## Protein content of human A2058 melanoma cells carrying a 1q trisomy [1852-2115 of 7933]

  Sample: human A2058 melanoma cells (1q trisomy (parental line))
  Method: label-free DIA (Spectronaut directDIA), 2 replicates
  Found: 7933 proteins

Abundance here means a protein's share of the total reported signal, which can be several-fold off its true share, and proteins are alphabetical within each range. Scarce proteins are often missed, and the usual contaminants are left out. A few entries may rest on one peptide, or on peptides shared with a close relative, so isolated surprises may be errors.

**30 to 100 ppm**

| Gene name | Accession | Name |
| --- | --- | --- |
| AARS2 | Q5JTZ9 | Alanine--tRNA ligase, mitochondrial |
| AASDHPPT | Q9NRN7 | L-aminoadipate-semialdehyde dehydrogenase-phosphopantetheinyl transferase |
| ABHD10 | Q9NUJ1 | Palmitoyl-protein thioesterase ABHD10, mitochondrial |
| ABHD14B | Q96IU4 | Putative protein-lysine deacylase ABHD14B |
| ACOX1 | Q15067 | Peroxisomal acyl-coenzyme A oxidase 1 |
| ACP2 | P11117 | Lysosomal acid phosphatase |
| ACYP1 | P07311 | Acylphosphatase-1 |
| ADK | P55263 | Adenosine kinase |
| AFG3L2 | Q9Y4W6 | Mitochondrial inner membrane m-AAA protease component AFG3L2 |
| AIP | O00170 | AH receptor-interacting protein |
| ANXA4 | P09525 | Annexin A4 |
| APOBEC3C | Q9NRW3 | DNA dC->dU-editing enzyme APOBEC-3C |
| ARHGAP18 | Q8N392 | Rho GTPase-activating protein 18 |
| ARHGDIB | P52566 | Rho GDP-dissociation inhibitor 2 |
| ARHGEF7 | Q14155 | Rho guanine nucleotide exchange factor 7 |
| ARL8A | Q96BM9 | ADP-ribosylation factor-like protein 8A |
| ASPH | Q12797 | Aspartyl/asparaginyl beta-hydroxylase |
| ATAD1 | Q8NBU5 | Outer mitochondrial transmembrane helix translocase |
| ATP5IF1 | Q9UII2 | ATPase inhibitor, mitochondrial |
| ATP6AP1 | Q15904 | V-type proton ATPase subunit S1 |
| ATP6V1D | Q9Y5K8 | V-type proton ATPase subunit D |
| ATP6V1F | Q16864 | V-type proton ATPase subunit F |
| AUP1 | Q9Y679 | Lipid droplet-regulating VLDL assembly factor AUP1 |
| BABAM1 | Q9NWV8 | BRISC and BRCA1-A complex member 1 |
| BAX | Q07812 | Apoptosis regulator BAX |
| BCL2L13 | Q9BXK5 | Bcl-2-like protein 13 |
| BLVRB | P30043 | Flavin reductase (NADPH) |
| BPNT2 | Q9NX62 | Golgi-resident adenosine 3',5'-bisphosphate 3'-phosphatase |
| BUB1B | O60566 | Mitotic checkpoint serine/threonine-protein kinase BUB1 beta |
| BUD31 | P41223 | Protein BUD31 homolog |
| C1orf122 | Q6ZSJ8 | Uncharacterized protein C1orf122 |
| C4BPA | P04003 | C4b-binding protein alpha chain |
| C6orf132 | Q5T0Z8 | Uncharacterized protein C6orf132 |
| CAB39 | Q9Y376 | Calcium-binding protein 39 |
| CAMK2D | Q13557 | Calcium/calmodulin-dependent protein kinase type II subunit delta |
| CAND2 | O75155 | Cullin-associated NEDD8-dissociated protein 2 |
| CBFB | Q13951 | Core-binding factor subunit beta |
| CCDC47 | Q96A33 | PAT complex subunit CCDC47 |
| CCDC8 | Q9H0W5 | Coiled-coil domain-containing protein 8 |
| CD44 | P16070 | CD44 antigen |
| CD81 | P60033 | CD81 antigen |
| CDC16 | Q13042 | Cell division cycle protein 16 homolog |
| CDC42BPA | Q5VT25 | Serine/threonine-protein kinase MRCK alpha |
| CDH2 | P19022 | Cadherin-2 |
| CDK11B | P21127 | Cyclin-dependent kinase 11B |
| CEPT1 | Q9Y6K0 | Choline/ethanolaminephosphotransferase 1 |
| CGGBP1 | Q9UFW8 | CGG triplet repeat-binding protein 1 |
| CHAMP1 | Q96JM3 | Chromosome alignment-maintaining phosphoprotein 1 |
| CHERP | Q8IWX8 | Calcium homeostasis endoplasmic reticulum protein |
| CHP1 | Q99653 | Calcineurin B homologous protein 1 |
| CHRAC1 | Q9NRG0 | Chromatin accessibility complex protein 1 |
| CMTM3 | Q96MX0 | CKLF-like MARVEL transmembrane domain-containing protein 3 |
| COPE | O14579 | Coatomer subunit epsilon |
| COPS2 | P61201 | COP9 signalosome complex subunit 2 |
| COX20 | Q5RI15 | Cytochrome c oxidase assembly protein COX20, mitochondrial |
| CPSF7 | Q8N684 | Cleavage and polyadenylation specificity factor subunit 7 |
| CRIP2 | P52943 | Cysteine-rich protein 2 |
| CTNNBL1 | Q8WYA6 | Beta-catenin-like protein 1 |
| CUL1 | Q13616 | Cullin-1 |
| CYP51A1 | Q16850 | Lanosterol 14-alpha demethylase |
| DCTN1 | Q14203 | Dynactin subunit 1 |
| DCTN3 | O75935 | Dynactin subunit 3 |
| DDX31 | Q9H8H2 | ATP-dependent DNA helicase DDX31 |
| DDX49 | Q9Y6V7 | Probable ATP-dependent RNA helicase DDX49 |
| DDX56 | Q9NY93 | Probable ATP-dependent RNA helicase DDX56 |
| DHPS | P49366 | Deoxyhypusine synthase |
| DIAPH1 | O60610 | Protein diaphanous homolog 1 |
| DNAAF5 | Q86Y56 | Dynein axonemal assembly factor 5 |
| DNAJB6 | O75190 | DnaJ homolog subfamily B member 6 |
| DOCK10 | Q96BY6 | Dedicator of cytokinesis protein 10 |
| DRG1 | Q9Y295 | Developmentally-regulated GTP-binding protein 1 |
| ECD | O95905 | Protein ecdysoneless homolog |
| EIF1AD | Q8N9N8 | Probable RNA-binding protein EIF1AD |
| ELP1 | O95163 | Elongator complex protein 1 |
| EML4 | Q9HC35 | Echinoderm microtubule-associated protein-like 4 |
| ENSA | O43768 | Alpha-endosulfine |
| EPB41L3 | Q9Y2J2 | Band 4.1-like protein 3 |
| EXOSC10 | Q01780 | Exosome complex component 10 |
| EXOSC3 | Q9NQT5 | Exosome complex component RRP40 |
| EXOSC4 | Q9NPD3 | Exosome complex component RRP41 |
| EXOSC8 | Q96B26 | Exosome complex component RRP43 |
| FANCI | Q9NVI1 | Fanconi anemia group I protein |
| FARP1 | Q9Y4F1 | FERM, ARHGEF and pleckstrin domain-containing protein 1 |
| FASTKD5 | Q7L8L6 | FAST kinase domain-containing protein 5, mitochondrial |
| FIP1L1 | Q6UN15 | Pre-mRNA 3'-end-processing factor FIP1 |
| FOXK1 | P85037 | Forkhead box protein K1 |
| GAA | P10253 | Lysosomal alpha-glucosidase |
| GATAD2B | Q8WXI9 | Transcriptional repressor p66-beta |
| GCLM | P48507 | Glutamate--cysteine ligase regulatory subunit |
| GEMIN5 | Q8TEQ6 | Gem-associated protein 5 |
| GID8 | Q9NWU2 | Glucose-induced degradation protein 8 homolog |
| GNPNAT1 | Q96EK6 | Glucosamine 6-phosphate N-acetyltransferase |
| GPHN | Q9NQX3 | Gephyrin |
| GRHPR | Q9UBQ7 | Glyoxylate reductase/hydroxypyruvate reductase |
| HCCS | P53701 | Holocytochrome c-type synthase |
| HGS | O14964 | Hepatocyte growth factor-regulated tyrosine kinase substrate |
| HK2 | P52789 | Hexokinase-2 |
| HP1BP3 | Q5SSJ5 | Heterochromatin protein 1-binding protein 3 |
| HSDL2 | Q6YN16 | Hydroxysteroid dehydrogenase-like protein 2 |
| IFI35 | P80217 | Interferon-induced 35 kDa protein |
| IGF2BP3 | O00425 | Insulin-like growth factor 2 mRNA-binding protein 3 |
| IRGQ | Q8WZA9 | Immunity-related GTPase family Q protein |
| ITGA3 | P26006 | Integrin alpha-3 |
| ITPKB | P27987 | Inositol-trisphosphate 3-kinase B |
| JMJD6 | Q6NYC1 | Bifunctional arginine demethylase and lysyl-hydroxylase JMJD6 |
| KLC2 | Q9H0B6 | Kinesin light chain 2 |
| KTN1 | Q86UP2 | Kinectin |
| LAMA2 | P24043 | Laminin subunit alpha-2 |
| LAMTOR3 | Q9UHA4 | Ragulator complex protein LAMTOR3 |
| LANCL2 | Q9NS86 | LanC-like protein 2 |
| LAPTM4B | Q86VI4 | Lysosomal-associated transmembrane protein 4B |
| LARP4B | Q92615 | La-related protein 4B |
| LARS2 | Q15031 | Leucine--tRNA ligase, mitochondrial |
| LMF2 | Q9BU23 | Lipase maturation factor 2 |
| LPP | Q93052 | Lipoma-preferred partner |
| LRBA | P50851 | Lipopolysaccharide-responsive and beige-like anchor protein |
| LRRC40 | Q9H9A6 | Leucine-rich repeat-containing protein 40 |
| LYPLA2 | O95372 | Acyl-protein thioesterase 2 |
| MAP3K10 | Q02779 | Mitogen-activated protein kinase kinase kinase 10 |
| MAPK14 | Q16539 | Mitogen-activated protein kinase 14 |
| MEMO1 | Q9Y316 | Protein MEMO1 |
| METTL13 | Q8N6R0 | eEF1A lysine and N-terminal methyltransferase |
| MITF | O75030 | Microphthalmia-associated transcription factor |
| MOCOS | Q96EN8 | Molybdenum cofactor sulfurase |
| MPST | P25325 | 3-mercaptopyruvate sulfurtransferase |
| MRPL23 | Q16540 | Large ribosomal subunit protein uL23m |
| MRPL39 | Q9NYK5 | Large ribosomal subunit protein mL39 |
| MRPL43 | Q8N983 | Large ribosomal subunit protein mL43 |
| MRPL47 | Q9HD33 | Large ribosomal subunit protein uL29m |
| MRPS11 | P82912 | Small ribosomal subunit protein uS11m |
| MRPS28 | Q9Y2Q9 | Small ribosomal subunit protein bS1m |
| MRPS7 | Q9Y2R9 | Small ribosomal subunit protein uS7m |
| MT-CYB | P00156 | Cytochrome b |
| MTMR6 | Q9Y217 | Phosphatidylinositol-3,5-bisphosphate 3-phosphatase MTMR6 |
| MYH14 | Q7Z406 | Myosin-14 |
| NAE1 | Q13564 | NEDD8-activating enzyme E1 regulatory subunit |
| NBEA | Q8NFP9 | Neurobeachin |
| NCAPD2 | Q15021 | Condensin complex subunit 1 |
| NDUFA10 | O95299 | NADH dehydrogenase [ubiquinone] 1 alpha subcomplex subunit 10, mitochondrial |
| NDUFA2 | O43678 | NADH dehydrogenase [ubiquinone] 1 alpha subcomplex subunit 2 |
| NDUFA8 | P51970 | NADH dehydrogenase [ubiquinone] 1 alpha subcomplex subunit 8 |
| NDUFS5 | O43920 | NADH dehydrogenase [ubiquinone] iron-sulfur protein 5 |
| NHLRC2 | Q8NBF2 | NHL repeat-containing protein 2 |
| NIBAN1 | Q9BZQ8 | Protein Niban 1 |
| NMD3 | Q96D46 | 60S ribosomal export protein NMD3 |
| NOB1 | Q9ULX3 | RNA-binding protein NOB1 |
| NOC3L | Q8WTT2 | Nucleolar complex protein 3 homolog |
| NOSIP | Q9Y314 | Nitric oxide synthase-interacting protein |
| NT5C | Q8TCD5 | 5'(3')-deoxyribonucleotidase, cytosolic type |
| NTMT1 | Q9BV86 | N-terminal Xaa-Pro-Lys N-methyltransferase 1 |
| NUDCD2 | Q8WVJ2 | NudC domain-containing protein 2 |
| NUDT1 | P36639 | Oxidized purine nucleoside triphosphate hydrolase |
| NUDT19 | A8MXV4 | Acyl-coenzyme A diphosphatase NUDT19 |
| NUMA1 | Q14980 | Nuclear mitotic apparatus protein 1 |
| NUP107 | P57740 | Nuclear pore complex protein Nup107 |
| NUP160 | Q12769 | Nuclear pore complex protein Nup160 |
| NUP35 | Q8NFH5 | Nucleoporin NUP35 |
| NUP54 | Q7Z3B4 | Nucleoporin p54 |
| OCIAD1 | Q9NX40 | OCIA domain-containing protein 1 |
| OXA1L | Q15070 | Mitochondrial inner membrane protein OXA1L |
| P4HA1 | P13674 | Prolyl 4-hydroxylase subunit alpha-1 |
| PAPOLA | P51003 | Poly(A) polymerase alpha |
| PAPSS2 | O95340 | Bifunctional 3'-phosphoadenosine 5'-phosphosulfate synthase 2 |
| PAXBP1 | Q9Y5B6 | PAX3- and PAX7-binding protein 1 |
| PCBD1 | P61457 | Pterin-4-alpha-carbinolamine dehydratase |
| PDHX | O00330 | Pyruvate dehydrogenase protein X component, mitochondrial |
| PDLIM4 | P50479 | PDZ and LIM domain protein 4 |
| PDXP | Q96GD0 | Chronophin |
| PEA15 | Q15121 | Astrocytic phosphoprotein PEA-15 |
| PFDN6 | O15212 | Prefoldin subunit 6 |
| PGM3 | O95394 | Phosphoacetylglucosamine mutase |
| PIAS4 | Q8N2W9 | E3 SUMO-protein ligase PIAS4 |
| PICALM | Q13492 | Phosphatidylinositol-binding clathrin assembly protein |
| PITPNA | Q00169 | Phosphatidylinositol transfer protein alpha isoform |
| PKN1 | Q16512 | Serine/threonine-protein kinase N1 |
| PLCH1 | Q4KWH8 | 1-phosphatidylinositol 4,5-bisphosphate phosphodiesterase eta-1 |
| POLDIP3 | Q9BY77 | Polymerase delta-interacting protein 3 |
| POLR1A | O95602 | DNA-directed RNA polymerase I subunit RPA1 |
| POLR1G | O15446 | DNA-directed RNA polymerase I subunit RPA34 |
| PPIG | Q13427 | Peptidyl-prolyl cis-trans isomerase G |
| PPP6R1 | Q9UPN7 | Serine/threonine-protein phosphatase 6 regulatory subunit 1 |
| PPP6R3 | Q5H9R7 | Serine/threonine-protein phosphatase 6 regulatory subunit 3 |
| PRIM2 | P49643 | DNA primase large subunit |
| PRKAG1 | P54619 | 5'-AMP-activated protein kinase subunit gamma-1 |
| PRKAR2A | P13861 | cAMP-dependent protein kinase type II-alpha regulatory subunit |
| PRPF3 | O43395 | U4/U6 small nuclear ribonucleoprotein Prp3 |
| PRPF31 | Q8WWY3 | U4/U6 small nuclear ribonucleoprotein Prp31 |
| PRPF38A | Q8NAV1 | Pre-mRNA-splicing factor 38A |
| PTDSS1 | P48651 | Phosphatidylserine synthase 1 |
| PTRH2 | Q9Y3E5 | Peptidyl-tRNA hydrolase 2, mitochondrial |
| PTRHD1 | Q6GMV3 | Putative peptidyl-tRNA hydrolase PTRHD1 |
| PUS7 | Q96PZ0 | Pseudouridylate synthase 7 homolog |
| PYCR2 | Q96C36 | Pyrroline-5-carboxylate reductase 2 |
| RAB35 | Q15286 | Ras-related protein Rab-35 |
| RAD23A | P54725 | UV excision repair protein RAD23 homolog A |
| RANBP3 | Q9H6Z4 | Ran-binding protein 3 |
| RAPGEF6 | Q8TEU7 | Rap guanine nucleotide exchange factor 6 |
| RBBP7 | Q16576 | Histone-binding protein RBBP7 |
| RBM4 | Q9BWF3 | RNA-binding protein 4 |
| RBMS1 | P29558 | RNA-binding motif, single-stranded-interacting protein 1 |
| RETREG3 | Q86VR2 | Reticulophagy regulator 3 |
| RFC3 | P40938 | Replication factor C subunit 3 |
| RFC5 | P40937 | Replication factor C subunit 5 |
| RHEB | Q15382 | GTP-binding protein Rheb |
| RPP30 | P78346 | Ribonuclease P protein subunit p30 |
| RPS29 | P62273 | Small ribosomal subunit protein uS14 |
| RPS6KC1 | Q96S38 | Ribosomal protein S6 kinase delta-1 |
| RRP15 | Q9Y3B9 | RRP15-like protein |
| RTCA | O00442 | RNA 3'-terminal phosphate cyclase |
| RWDD2B | P57060 | RWD domain-containing protein 2B |
| SAAL1 | Q96ER3 | Protein SAAL1 |
| SCFD1 | Q8WVM8 | Sec1 family domain-containing protein 1 |
| SEC23B | Q15437 | Protein transport protein Sec23B |
| SEC24B | O95487 | Protein transport protein Sec24B |
| SENP3 | Q9H4L4 | Sentrin-specific protease 3 |
| SEPHS1 | P49903 | Selenide, water dikinase 1 |
| SEPTIN10 | Q9P0V9 | Septin-10 |
| SESTD1 | Q86VW0 | SEC14 domain and spectrin repeat-containing protein 1 |
| SETD1A | O15047 | Histone-lysine N-methyltransferase SETD1A |
| SF3B5 | Q9BWJ5 | Splicing factor 3B subunit 5 |
| SH3PXD2B | A1X283 | SH3 and PX domain-containing protein 2B |
| SLC66A3 | Q8N755 | Solute carrier family 66 member 3 |
| SMARCA4 | P51532 | SWI/SNF-related matrix-associated actin-dependent regulator of chromatin subfamily A member 4 |
| SMC3 | Q9UQE7 | Structural maintenance of chromosomes protein 3 |
| SMIM12 | Q96EX1 | Small integral membrane protein 12 |
| SNAP29 | O95721 | Synaptosomal-associated protein 29 |
| SNRPB2 | P08579 | U2 small nuclear ribonucleoprotein B'' |
| SON | P18583 | Protein SON |
| SORT1 | Q99523 | Sortilin |
| SRGAP2 | O75044 | SLIT-ROBO Rho GTPase-activating protein 2 |
| SRRM1 | Q8IYB3 | Serine/arginine repetitive matrix protein 1 |
| SRSF11 | Q05519 | Serine/arginine-rich splicing factor 11 |
| STAT1 | P42224 | Signal transducer and activator of transcription 1-alpha/beta |
| STAT3 | P40763 | Signal transducer and activator of transcription 3 |
| STRN3 | Q13033 | Striatin-3 |
| TBRG4 | Q969Z0 | FAST kinase domain-containing protein 4 |
| TMED4 | Q7Z7H5 | Transmembrane emp24 domain-containing protein 4 |
| TMEM70 | Q9BUB7 | Transmembrane protein 70, mitochondrial |
| TMOD3 | Q9NYL9 | Tropomodulin-3 |
| TMX2 | Q9Y320 | Thioredoxin-related transmembrane protein 2 |
| TNPO3 | Q9Y5L0 | Transportin-3 |
| TPM1 | P09493 | Tropomyosin alpha-1 chain |
| TRAPPC3 | O43617 | Trafficking protein particle complex subunit 3 |
| TRIM4 | Q9C037 | E3 ubiquitin-protein ligase TRIM4 |
| TRIP13 | Q15645 | Pachytene checkpoint protein 2 homolog |
| TUBB3 | Q13509 | Tubulin beta-3 chain |
| TUBB8 | Q3ZCM7 | Tubulin beta-8 chain |
| TXLNA | P40222 | Alpha-taxilin |
| UBA3 | Q8TBC4 | NEDD8-activating enzyme E1 catalytic subunit |
| UBE2T | Q9NPD8 | Ubiquitin-conjugating enzyme E2 T |
| UGGT2 | Q9NYU1 | UDP-glucose:glycoprotein glucosyltransferase 2 |
| USP39 | Q53GS9 | Ubiquitin carboxyl-terminal hydrolase 39 |
| USP7 | Q93009 | Ubiquitin carboxyl-terminal hydrolase 7 |
| VPS13C | Q709C8 | Intermembrane lipid transfer protein VPS13C |
| VPS25 | Q9BRG1 | Vacuolar protein-sorting-associated protein 25 |
| VPS4A | Q9UN37 | Vacuolar protein sorting-associated protein 4A |
| WDR43 | Q15061 | WD repeat-containing protein 43 |
| WDR82 | Q6UXN9 | WD repeat-containing protein 82 |
| WRNIP1 | Q96S55 | ATPase WRNIP1 |
| ZC3H14 | Q6PJT7 | Zinc finger CCCH domain-containing protein 14 |
| ZNF444 | Q8N0Y2 | Zinc finger protein 444 |
| ZNF706 | Q9Y5V0 | Zinc finger protein 706 |
| ZW10 | O43264 | Centromere/kinetochore protein zw10 homolog |
| ZZEF1 | O43149 | Zinc finger ZZ-type and EF-hand domain-containing protein 1 |